Homo sapiens CSNK2A1, Casein kinase II subunit alpha [P68400] (entries 1 to 213 of 641)

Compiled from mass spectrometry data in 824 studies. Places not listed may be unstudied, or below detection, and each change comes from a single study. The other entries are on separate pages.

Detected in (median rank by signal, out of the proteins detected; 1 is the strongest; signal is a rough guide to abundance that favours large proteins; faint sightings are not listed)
- Merkel cell carcinoma xenograft tumor (Homo sapiens with Mus musculus)  no. 220 of 11000 (1 study)
- TIG-3 cells  no. 390 of 6700 (1 study)
- double-positive cells  no. 400 of 5800 (1 study)
- KM12 cells  no. 430 of 6700 (1 study)
- telencephalic organoids  no. 420 of 5900 (1 study)
- neurons  no. 410 of 5800 (1 study)
- D283 Med cells  no. 540 of 9600 (1 study)
- OV81.2 cells  no. 480 of 7200 (1 study)
- SCC61 cells  no. 330 of 3300 (1 study)
- T-REx-293 cells  no. 570 of 8900 (1 study)
- lymphoma cell lines  no. 600 of 9100 (1 study)
- glioma stem cells  no. 530 of 7000 (3 studies, 270 to 760)
- QBI-293 cells  no. 540 of 7000 (1 study)
- choroid plexus organoids  no. 510 of 6300 (1 study)
- glioblastoma stem cells  no. 380 of 3400 (1 study)
- 293T cells (Homo sapiens with Severe acute respiratory syndrome coronavirus 2)  no. 570 of 7600 (1 study)
- 1321N1 cells  no. 680 of 11000 (1 study)
- C-28/I2 cells  no. 410 of 3800 (1 study)
- HMC3 cells  no. 600 of 8100 (2 studies, 300 to 900)
- entorhinal cortex  no. 460 of 4800 (1 study)
- Flp-In 293 cells  no. 580 of 7700 (1 study)
- 293T cells  no. 580 of 7600 (1 study)
- HCCLM3 cells  no. 510 of 5800 (1 study)
- iPSC-derived neurons  no. 560 of 6900 (3 studies, 540 to 620)
- urothelial tumoroids  no. 420 of 3800 (1 study)
- LS180 cells  no. 720 of 11000 (1 study)
- iPSC-derived cardioids  no. 470 of 4600 (1 study)
- T-ALL cells  no. 630 of 7500 (1 study)
- SNU-C5 cells (Homo sapiens with Escherichia coli)  no. 690 of 9100 (1 study)
- OV231 cells  no. 620 of 7200 (1 study)
- Huh7 cells (Homo sapiens with Severe acute respiratory syndrome coronavirus 2)  no. 640 of 7600 (1 study)
- HT-29 cells  no. 680 of 8300 (4 studies, 280 to 1500)
- osteosarcoma cells  no. 630 of 7100 (1 study)
- CA1 region of hippocampus  no. 560 of 5300 (1 study)
- BxPC-3 cells  no. 440 of 3400 (2 studies, 440 to 450)
- cervical squamous cell carcinoma cells  no. 620 of 6300 (1 study)
- giant cell tumor of bone cells  no. 650 of 7000 (1 study)
- premotor cortex  no. 480 of 3700 (1 study)
- MelJuSo cells  no. 650 of 6700 (1 study)
- LUHMES cells  no. 550 of 4700 (2 studies, 360 to 740)
- medulloblastoma tumor  no. 730 of 8300 (1 study)
- PSN1 cells  no. 760 of 8900 (1 study)
- SNU-C5 cells  no. 720 of 8000 (1 study)
- patient-derived tumoroids  no. 660 of 6600 (1 study)
- OVCAR-3 cells  no. 760 of 8700 (2 studies, 570 to 960)
- VCaP cells  no. 690 of 7100 (1 study)
- perirhinal cortex  no. 580 of 4900 (1 study)
- OECM-1 cells  no. 690 of 6700 (1 study)
- NLF cells  no. 500 of 3600 (1 study)
- MEL202 R625G-DEG cells  no. 750 of 7900 (1 study)
- NCI-H1650 cells  no. 500 of 3300 (1 study)
- HPAF-II cells  no. 600 of 4900 (1 study)
- induced pluripotent stem cells  no. 760 of 7500 (14 studies, middle half 650 to 990)
- RD cells (Homo sapiens with Enterovirus A71)  no. 450 of 2600 (1 study)
- urothelial tumor cells  no. 540 of 3700 (1 study)
- MOLT-4 cells  no. 630 of 5000 (1 study)
- SW1463 cells  no. 830 of 8600 (1 study)
- SW480 and SW620 cells  no. 540 of 3700 (1 study)
- EGI-1 cells  no. 680 of 5800 (1 study)
- SW480 cells  no. 750 of 6900 (5 studies, 670 to 2000)
- NBL-S cells  no. 560 of 3900 (1 study)
- A549 cells (Homo sapiens with Human adenovirus C serotype 5)  no. 680 of 5600 (1 study)
- SF188 cells  no. 480 of 2800 (1 study)
- oral squamous cell carcinoma  no. 610 of 4600 (1 study)
- U937 cells  no. 640 of 4900 (5 studies, 540 to 1300)
- sperm  no. 460 of 2600 (5 studies, 240 to 740)
- organotypic epidermis  no. 740 of 6700 (1 study)
- HFFF-TERT fibroblasts (Homo sapiens with human cytomegalovirus)  no. 690 of 5800 (1 study)
- HCT116 cells  no. 750 of 6700 (16 studies, middle half 520 to 850)
- HMy2.C1R cells  no. 810 of 7700 (1 study)
- A549 cells (Homo sapiens with Simian adenovirus Y25 with Severe acute respiratory syndrome coronavirus 2)  no. 740 of 6400 (1 study)
- cancer cell lines  no. 750 of 6600 (1 study)
- CHLA-266 cells  no. 490 of 2700 (1 study)
- EBC-1 cells  no. 800 of 7100 (1 study)
- HAP1 cells  no. 800 of 7100 (6 studies, 590 to 1400)
- cultured breast cell line  no. 800 of 6900 (1 study)
- hCMEC/D3 cells  no. 710 of 5500 (2 studies, 700 to 730)
- DLD-1 cells  no. 780 of 6600 (5 studies, 620 to 1800)
- blastocyst  no. 740 of 5800 (1 study)
- SW620 cells  no. 790 of 6500 (5 studies, 390 to 950)
- BT12 cells  no. 480 of 2400 (1 study)
- RKO cells  no. 710 of 5200 (3 studies, 470 to 1500)
- LS174T cells  no. 760 of 6000 (1 study)
- tumor pericytes  no. 740 of 5600 (1 study)
- SCC-25 cells  no. 570 of 3300 (1 study)
- pluripotent stem cells  no. 750 of 5600 (1 study)
- ChiPS4 cells  no. 620 of 3900 (1 study)
- OCI-AML3 cells  no. 660 of 4300 (1 study)
- T2 cells  no. 680 of 4700 (1 study)
- bladder cancer cell lines  no. 700 of 4900 (1 study)
- HEK293 Flp-In cells  no. 920 of 8400 (1 study)
- HEK293T cells  no. 810 of 6300 (27 studies, middle half 660 to 1100)
- HK-2 cells  no. 690 of 4600 (2 studies, 520 to 870)
- HGEK-16 gingival keratinocytes (Homo sapiens with Aggregatibacter aphrophilus)  no. 590 of 3300 (1 study)
- AC16 cells  no. 830 of 6500 (2 studies, 460 to 1200)
- iPSC-derived cardiomyocyte differentiation culture  no. 680 of 4400 (1 study)
- Huh7 cells (Homo sapiens with SARS coronavirus)  no. 830 of 6500 (1 study)
- pancreatic cancer cells  no. 820 of 6300 (3 studies, 620 to 1700)
- brainstem organoids  no. 570 of 3000 (1 study)
- prostate cancer organoids  no. 870 of 7100 (1 study)
- HGEK-16 gingival keratinocytes  no. 580 of 3100 (1 study)
- naive pluripotent stem cells  no. 680 of 4300 (1 study)
- BPH1 cells  no. 410 of 1600 (1 study)
- MOLM-13 cells  no. 850 of 6600 (2 studies, 730 to 980)
- iPSC-derived podocytes  no. 620 of 3400 (1 study)
- Jurkat cells  no. 880 of 6800 (11 studies, middle half 850 to 1400)
- T24 cells  no. 930 of 7700 (2 studies, 690 to 1200)
- HEK293 cells  no. 860 of 6600 (22 studies, middle half 740 to 1100)
- 22Rv1 cells  no. 690 of 4200 (6 studies, 570 to 1600)
- HT-1080 cells  no. 990 of 8500 (2 studies, 720 to 1300)
- iPSC-derived cortical neurons  no. 800 of 5500 (2 studies, 310 to 1300)
- peripheral blood AML blasts  no. 800 of 5500 (1 study)
- endothelial cells  no. 710 of 4300 (1 study)
- SH-SY5Y cells  no. 870 of 6400 (12 studies, middle half 630 to 1600)
- SK-MEL-28 cells  no. 910 of 7000 (2 studies, 890 to 920)
- HPNE cells  no. 760 of 4900 (1 study)
- LN-229 cells  no. 580 of 2900 (1 study)
- endometrium  no. 680 of 4000 (1 study)
- prostate cancer cells  no. 920 of 7100 (3 studies, 610 to 1300)
- SaOS-2 cells  no. 910 of 7000 (1 study)
- BT-474 cells  no. 840 of 5800 (4 studies, 360 to 1500)
- acute myeloid leukemia cells  no. 720 of 4300 (1 study)
- hTERT RPE-1 cells  no. 980 of 7800 (2 studies, 920 to 1000)
- colon cancer cells  no. 870 of 6100 (1 study)
- iPSC-derived astrocytes (Homo sapiens with JC polyomavirus)  no. 970 of 7600 (1 study)
- HGEK-16 gingival keratinocytes (Homo sapiens with Aggregatibacter aphrophilus with Aggregatibacter actinomycetemcomitans)  no. 640 of 3300 (1 study)
- glioblastoma cells  no. 920 of 6700 (2 studies, 530 to 1300)
- HGEK-16 gingival keratinocytes (Homo sapiens with Aggregatibacter actinomycetemcomitans)  no. 650 of 3300 (1 study)
- Panc-1 cells  no. 950 of 7200 (4 studies, 690 to 1000)
- HepG2 cells  no. 890 of 6300 (16 studies, middle half 660 to 1000)
- WaGa cells (Homo sapiens with Merkel cell polyomavirus)  no. 730 of 4200 (1 study)
- KM12C cells  no. 930 of 6800 (1 study)
- UM-UC-3 cells  no. 730 of 4100 (2 studies, 710 to 750)
- JSQ-3 cells  no. 650 of 3300 (1 study)
- A549 cells  no. 960 of 7100 (18 studies, middle half 730 to 1200)
- SeAx cells  no. 670 of 3500 (1 study)
- RPMI-8226 cells  no. 770 of 4500 (2 studies, 550 to 990)
- KM12SM cells  no. 940 of 6700 (1 study)
- OCI-AML2 cells  no. 760 of 4400 (1 study)
- OPM-2 cells  no. 1000 of 8100 (1 study)
- HBLAK cells  no. 570 of 2400 (1 study)
- LP-1 cells  no. 1000 of 8100 (1 study)
- induced neurons  no. 950 of 6700 (4 studies, 360 to 1200)
- NB1 cells  no. 1100 of 8300 (2 studies, 770 to 1300)
- DU145 cells  no. 920 of 6200 (2 studies, 850 to 980)
- fibroblasts (Homo sapiens with Human betaherpesvirus 5)  no. 970 of 6900 (1 study)
- fibroblasts (Homo sapiens with human cytomegalovirus)  no. 950 of 6600 (1 study)
- H1299 cells  no. 1000 of 7300 (3 studies, 820 to 1700)
- Huh7 cells (Homo sapiens with MERS coronavirus)  no. 980 of 6900 (1 study)
- kidney tubular epithelial cells  no. 1100 of 9200 (1 study)
- VM-Cub-1 cells  no. 580 of 2400 (1 study)
- Patu-T cells  no. 630 of 2800 (1 study)
- placenta barrier model  no. 1000 of 7000 (1 study)
- SQ20B cells  no. 680 of 3200 (1 study)
- GSC456 glioblastoma stem cells  no. 1000 of 7000 (1 study)
- Ewing sarcoma xenograft tumors (Homo sapiens with Mus musculus)  no. 900 of 5600 (1 study)
- skin tumor  no. 980 of 6500 (1 study)
- JHOC-5 cells  no. 1000 of 6900 (2 studies, 880 to 1100)
- iPSC-derived cardiomyocytes  no. 970 of 6200 (5 studies, 500 to 1100)
- cortical organoids  no. 850 of 4800 (3 studies, 520 to 870)
- A375 cells  no. 960 of 6100 (9 studies, middle half 810 to 1100)
- A549 cells (Homo sapiens with Influenza A virus)  no. 1200 of 8800 (2 studies, 1100 to 1200)
- RPE1 cells  no. 680 of 3000 (3 studies, 510 to 1200)
- LNCaP-abl cells  no. 540 of 1900 (1 study)
- U2OS cells  no. 1000 of 6700 (9 studies, middle half 780 to 1700)
- iPSC-derived neuronal cells  no. 1100 of 7600 (1 study)
- brain  no. 860 of 4700 (3 studies, 820 to 2400)
- NALM-6 cells  no. 1100 of 8100 (1 study)
- parietal cortex  no. 760 of 3700 (1 study)
- intestinal organoid monolayers (Homo sapiens with microbial community)  no. 1000 of 6300 (1 study)
- T47D cells  no. 910 of 5200 (6 studies, 530 to 2100)
- PEO1 cells  no. 1000 of 6300 (1 study)
- cancer-associated fibroblasts  no. 1000 of 6700 (2 studies, 880 to 1200)
- Capan-2 cells  no. 890 of 4900 (1 study)
- A549-ACE2 cells (Homo sapiens with Severe acute respiratory syndrome coronavirus 2)  no. 1000 of 6300 (1 study)
- MRC-5 cells (Homo sapiens with Simian adenovirus Y25 with Severe acute respiratory syndrome coronavirus 2)  no. 980 of 5900 (1 study)
- HSC-6 cells  no. 730 of 3200 (1 study)
- ACH-3P cells  no. 650 of 2600 (1 study)
- occipital cortex  no. 800 of 3800 (1 study)
- hTERT-BJ-5ta fibroblasts  no. 620 of 2300 (1 study)
- kidney endothelial cells  no. 1200 of 8500 (1 study)
- trophoblast stem cells  no. 860 of 4400 (1 study)
- craniopharyngioma  no. 780 of 3600 (1 study)
- temporal lobe  no. 800 of 3800 (1 study)
- SK-N-BE(2) cells  no. 1100 of 7600 (1 study)
- internal thoracic artery endothelial cells  no. 720 of 3000 (1 study)
- C-33 A cells  no. 480 of 1400 (1 study)
- cerebellum  no. 800 of 3700 (3 studies, 580 to 870)
- MIA PaCa-2 cells  no. 940 of 5100 (7 studies, 720 to 1400)
- A549-ACE2 cells  no. 1000 of 6300 (1 study)
- meibomian gland carcinoma cells  no. 810 of 3800 (1 study)
- brain endothelial cells  no. 1200 of 8500 (1 study)
- U1 cells (Homo sapiens with Human immunodeficiency virus 1)  no. 1100 of 6400 (1 study)
- iPSC-derived endothelial cells  no. 1100 of 6700 (1 study)
- coronary artery endothelial cells  no. 920 of 4700 (3 studies, 590 to 1200)
- Ramos cells  no. 900 of 4500 (3 studies, 700 to 1200)
- MRC-5 cells  no. 1000 of 5900 (1 study)
- lung endothelial cells  no. 1200 of 8500 (1 study)
- MDA-MB-231 cells  no. 960 of 5000 (24 studies, middle half 770 to 1400)
- cholangiocytes  no. 1200 of 7500 (1 study)
- neural progenitor cells  no. 1100 of 6500 (4 studies, 450 to 1700)
- A375R cells  no. 1000 of 5600 (1 study)
- pancreatic stellate cells  no. 890 of 4200 (1 study)
- cerebral cortex  no. 1100 of 6100 (2 studies, 980 to 1200)
- HEL cells  no. 1000 of 5500 (1 study)
- Huh7 cells  no. 1200 of 7300 (10 studies, middle half 930 to 1700)
- MV4-11 cells  no. 1200 of 7000 (4 studies, 640 to 3200)
- bone marrow mesenchymal stem cells  no. 1000 of 5500 (2 studies)
- dentate gyrus  no. 960 of 4900 (1 study)
- cardiac endothelial cells  no. 1300 of 8400 (1 study)
- blood outgrowth endothelial cells  no. 1300 of 8300 (1 study)
- MCF7-TR cells  no. 780 of 3100 (1 study)
- BE(2)-C cells  no. 1000 of 5400 (2 studies, 660 to 1400)